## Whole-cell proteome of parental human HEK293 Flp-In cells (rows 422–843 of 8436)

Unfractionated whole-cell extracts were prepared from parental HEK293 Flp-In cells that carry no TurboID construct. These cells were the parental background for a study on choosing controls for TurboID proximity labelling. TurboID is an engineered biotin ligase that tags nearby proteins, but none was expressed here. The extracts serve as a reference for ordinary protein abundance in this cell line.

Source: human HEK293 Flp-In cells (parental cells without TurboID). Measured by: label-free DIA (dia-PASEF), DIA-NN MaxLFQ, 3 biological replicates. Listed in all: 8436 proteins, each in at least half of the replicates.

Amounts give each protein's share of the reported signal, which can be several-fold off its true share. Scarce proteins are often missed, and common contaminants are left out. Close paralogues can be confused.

Rank	Gene name	Abundance (%)
422	SUPT16H	0.049
423	DHX37	0.049
424	RPL35A	0.049
425	MARS1	0.048
426	GLB1	0.048
427	CALU	0.048
428	EIF3J	0.048
429	HSPH1	0.048
430	HNRNPA0	0.048
431	UBE2V2	0.048
432	LARS1	0.048
433	COX6B1	0.047
434	SNRPA1	0.047
435	PRPF19	0.047
436	SLC25A11	0.047
437	YARS1	0.047
438	RCC2	0.047
439	PSMB1	0.047
440	RANGAP1	0.047
441	NUP93	0.047
442	ATP5MG	0.047
443	UBA2	0.047
444	MAOA	0.046
445	PDLIM1	0.046
446	ECI1	0.046
447	UBE2D3	0.046
448	NUTF2	0.046
449	PSMB2	0.046
450	COX5A	0.046
451	SSRP1	0.046
452	FSCN1	0.046
453	GLOD4	0.046
454	ACTR2	0.046
455	U2AF1	0.045
456	CACYBP	0.045
457	PFKP	0.045
458	RPA2	0.045
459	PPP1CC	0.045
460	HMGCS1	0.045
461	RBM39	0.045
462	DYNC1H1	0.045
463	CAPRIN1	0.045
464	ATP6V0A1	0.045
465	RPLP0	0.045
466	DUS2	0.045
467	RAB7A	0.045
468	COX5B	0.044
469	ECH1	0.044
470	RAB1B	0.044
471	PAFAH1B3	0.044
472	PFDN2	0.044
473	DDB1	0.044
474	SNU13	0.044
475	RBX1	0.044
476	TBCB	0.044
477	IRS4	0.044
478	GANAB	0.044
479	MAT2A	0.044
480	STRAP	0.044
481	RCC1	0.044
482	PAN2	0.044
483	KRT18	0.044
484	AKR1B1	0.044
485	NUDT21	0.043
486	TXNDC12	0.043
487	CAP1	0.043
488	UBE2L3	0.043
489	GOLGB1	0.043
490	HACD3	0.043
491	JPT1	0.043
492	HDGF	0.043
493	MCM5	0.043
494	YBX3	0.043
495	PRDX5	0.043
496	PSAT1	0.043
497	PFDN5	0.043
498	PSME1	0.043
499	MSH6	0.043
500	PSMC3	0.043
501	EZR	0.043
502	LCP1	0.043
503	NASP	0.043
504	TUBA1A	0.042
505	EFTUD2	0.042
506	LRBA	0.042
507	AIFM1	0.042
508	GSR	0.042
509	SFXN3	0.042
510	SNRPA	0.042
511	NAE1	0.042
512	PAFAH1B2	0.042
513	GCC2	0.042
514	PDHB	0.041
515	EPRS1	0.041
516	GNL3	0.041
517	KRT19	0.041
518	SAE1	0.041
519	RTCB	0.041
520	ETF1	0.041
521	AARS1	0.041
522	HDGFL2	0.041
523	DHX15	0.041
524	GMPS	0.041
525	FUBP1	0.041
526	PIN4	0.041
527	TCF12	0.04
528	CPNE1	0.04
529	HMGB2	0.04
530	EIF3F	0.04
531	CLTA	0.039
532	RARS1	0.039
533	YWHAH	0.039
534	MCM7	0.039
535	DIMT1	0.039
536	MSN	0.039
537	ALDH7A1	0.039
538	SF3B2	0.039
539	H1-10	0.039
540	RPS17	0.039
541	TIMM13	0.039
542	COPA	0.038
543	LRPPRC	0.038
544	PSMB5	0.038
545	PRMT5	0.038
546	PGLS	0.038
547	BLVRA	0.038
548	ARPC4	0.038
549	PEPD	0.038
550	DDOST	0.038
551	ATP5PB	0.038
552	LSM3	0.038
553	MYBBP1A	0.038
554	PSMD6	0.038
555	PUF60	0.038
556	PPM1G	0.038
557	CTPS1	0.038
558	MRTO4	0.038
559	PSMC5	0.038
560	NPEPPS	0.037
561	SMC1A	0.037
562	IDH3A	0.037
563	RPL37A	0.037
564	MYH10	0.037
565	PFN2	0.037
566	DCTPP1	0.037
567	ANXA6	0.037
568	PPP2R2A	0.037
569	GNB1	0.037
570	S100A11	0.037
571	ALDH2	0.037
572	ELOC	0.037
573	TXNDC5	0.037
574	TIMM50	0.037
575	RPS27A	0.036
576	SF3A1	0.036
577	CHERP	0.036
578	LBR	0.036
579	STUB1	0.036
580	ATP5F1C	0.036
581	TXNDC17	0.036
582	HARS1	0.036
583	RCN1	0.036
584	PSAP	0.036
585	ETFB	0.036
586	LMNB2	0.036
587	SET	0.036
588	MT-ATP6	0.036
589	TRA2B	0.035
590	ATP5PF	0.035
591	WARS1	0.035
592	NDUFA12	0.035
593	AHCTF1	0.035
594	RPN1	0.035
595	PFAS	0.035
596	MCM6	0.035
597	UCHL3	0.035
598	DAZAP1	0.035
599	WDR77	0.035
600	SNRPF	0.034
601	HSD17B12	0.034
602	TOMM34	0.034
603	HSD17B10	0.034
604	USP5	0.034
605	AIMP1	0.034
606	ECHS1	0.034
607	SCP2	0.034
608	IPO7	0.034
609	SDHA	0.034
610	ATP2A2	0.034
611	ACAT2	0.034
612	SF3B6	0.034
613	GEMIN5	0.034
614	EIF3H	0.034
615	CPNE3	0.034
616	CDKN2A	0.034
617	DSTN	0.034
618	RNPS1	0.034
619	EIF2S3	0.034
620	ATP5ME	0.034
621	PDAP1	0.033
622	AIMP2	0.033
623	ACP1	0.033
624	LUC7L2	0.033
625	TPM3	0.033
626	PDHA1	0.033
627	SERPINH1	0.033
628	SF3A3	0.033
629	CNPY2	0.033
630	VRK1	0.033
631	GDI1	0.033
632	GARS1	0.033
633	KCTD12	0.033
634	RTN4	0.033
635	PSMD1	0.033
636	PSMD4	0.033
637	PFDN1	0.033
638	TFG	0.033
639	NARS1	0.032
640	DDX39A	0.032
641	AHSA1	0.032
642	EIF3L	0.032
643	SRRM2	0.032
644	CLNS1A	0.032
645	NLE1	0.032
646	ALDH9A1	0.032
647	PAPOLA	0.032
648	KARS1	0.032
649	NDRG1	0.032
650	SNRNP200	0.032
651	PSMB7	0.032
652	NOP2	0.032
653	CCAR2	0.032
654	RBM14	0.032
655	HMGA1	0.032
656	DHFR	0.032
657	DNAJA1	0.032
658	RPS23	0.032
659	MCM3	0.032
660	ASCC3	0.032
661	G6PD	0.032
662	LAMC1	0.032
663	ARCN1	0.031
664	CTNNA1	0.031
665	CORO1C	0.031
666	DBN1	0.031
667	FARSA	0.031
668	DNAJA2	0.031
669	PSMC1	0.031
670	PSMC4	0.031
671	SULT1A1	0.031
672	TPM4	0.031
673	TMEM109	0.031
674	MAGOHB	0.031
675	ACADM	0.031
676	NOC3L	0.031
677	XPO7	0.031
678	RAB5C	0.031
679	COPE	0.031
680	CKMT1A	0.031
681	PSMD2	0.031
682	BLVRB	0.031
683	PSMD3	0.031
684	MCM2	0.031
685	RAC1	0.031
686	LSM2	0.031
687	DCTN2	0.031
688	PRPSAP2	0.031
689	FARSB	0.031
690	UBE2K	0.031
691	RHOA	0.031
692	DDX46	0.031
693	FKBP3	0.03
694	SARS1	0.03
695	OSBPL11	0.03
696	SEPTIN2	0.03
697	TMED10	0.03
698	TOMM20	0.03
699	CEP135	0.03
700	ANXA11	0.03
701	DST	0.03
702	HMGB1	0.03
703	PGAM5	0.03
704	EBP	0.03
705	PLD3	0.03
706	SDHB	0.03
707	EIF2S2	0.03
708	SGTA	0.03
709	TAF15	0.03
710	RSL1D1	0.03
711	RNH1	0.03
712	TNPO1	0.03
713	GOT1	0.029
714	SAFB	0.029
715	GRPEL1	0.029
716	VTA1	0.029
717	XPO1	0.029
718	FEN1	0.029
719	TIGAR	0.029
720	CENPE	0.029
721	BZW1	0.029
722	TIMM44	0.029
723	MYDGF	0.029
724	UQCRC1	0.029
725	COX17	0.029
726	TCOF1	0.029
727	MKI67	0.029
728	ABCE1	0.029
729	ATP6V1A	0.029
730	THRAP3	0.029
731	SLC25A1	0.029
732	FKBP10	0.029
733	MTDH	0.029
734	MCM4	0.029
735	PSMA2	0.029
736	RABIF	0.029
737	GTF3C1	0.029
738	TPD52L2	0.029
739	MCTS1	0.029
740	CRKL	0.029
741	NUDT5	0.029
742	EIF3D	0.029
743	TTLL12	0.029
744	NAMPT	0.029
745	SLK	0.029
746	IMMT	0.029
747	EBNA1BP2	0.029
748	PDCD6	0.029
749	SDE2	0.028
750	HYOU1	0.028
751	EIF5	0.028
752	EIF4E	0.028
753	CAD	0.028
754	PSMC6	0.028
755	SMN1	0.028
756	IGF2BP3	0.028
757	DDX1	0.028
758	LRRC47	0.028
759	PSPC1	0.028
760	TOP2A	0.028
761	PPID	0.028
762	CHCHD3	0.028
763	BCLAF1	0.028
764	NDUFV2	0.028
765	LARP1	0.028
766	PTPA	0.028
767	SRRT	0.028
768	EMG1	0.028
769	CSNK2B	0.028
770	DKC1	0.028
771	POLE3	0.028
772	EIF4B	0.028
773	SF3A2	0.028
774	ANP32E	0.027
775	OTUB1	0.027
776	EDF1	0.027
777	DRG1	0.027
778	SRI	0.027
779	MTREX	0.027
780	XRN2	0.027
781	MOV10	0.027
782	DNAJC8	0.027
783	SNRPB2	0.027
784	PTPN9	0.027
785	VBP1	0.027
786	PSMD11	0.027
787	PSIP1	0.027
788	HADH	0.027
789	LONP1	0.027
790	RO60	0.027
791	DBI	0.027
792	VAT1	0.027
793	CTNNBL1	0.027
794	RCN2	0.027
795	TFAM	0.027
796	GCN1	0.027
797	RNPEP	0.026
798	TSC22D3	0.026
799	LAP3	0.026
800	CIAPIN1	0.026
801	PPAT	0.026
802	EIF3M	0.026
803	TRA2A	0.026
804	RRM1	0.026
805	ANKFY1	0.026
806	RPL26	0.026
807	DNAJC7	0.026
808	UBR5	0.026
809	PRPF8	0.026
810	NUP160	0.026
811	ARPC2	0.026
812	MGST2	0.026
813	CTSD	0.026
814	ACIN1	0.026
815	LMNA	0.026
816	CDC42	0.026
817	VMA21	0.026
818	KIF5B	0.026
819	PSMD12	0.026
820	AKR1A1	0.026
821	PSMD13	0.026
822	RAB18	0.026
823	HADHA	0.026
824	PAFAH1B1	0.026
825	JPT2	0.026
826	CMBL	0.026
827	RNASEH2C	0.026
828	GTF2I	0.025
829	EMD	0.025
830	ACTR3	0.025
831	UFM1	0.025
832	SUMO1	0.025
833	CLTB	0.025
834	BLMH	0.025
835	TMX1	0.025
836	NAXE	0.025
837	EXOC5	0.025
838	HAT1	0.025
839	PBK	0.025
840	ADSL	0.025
841	DRG2	0.025
842	CYCS	0.025
843	TUBA1C	0.025